Title: Disintegrin and metalloproteinase domain-containing protein 10 (JEQ12_018217) in Ovis aries

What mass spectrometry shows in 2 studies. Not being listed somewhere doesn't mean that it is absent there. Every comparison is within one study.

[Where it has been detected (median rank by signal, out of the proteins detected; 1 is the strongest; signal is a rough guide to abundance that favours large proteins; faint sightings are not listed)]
liver  rank 2100 of 4800 (1 study)

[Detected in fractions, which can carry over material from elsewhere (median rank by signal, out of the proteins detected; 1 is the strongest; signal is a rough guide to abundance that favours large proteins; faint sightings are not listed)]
amniotic epithelial cells, culture medium  rank 360 of 2400 (1 study)
amniotic epithelial cells, microvesicle-depleted culture medium  rank 550 of 2100 (1 study)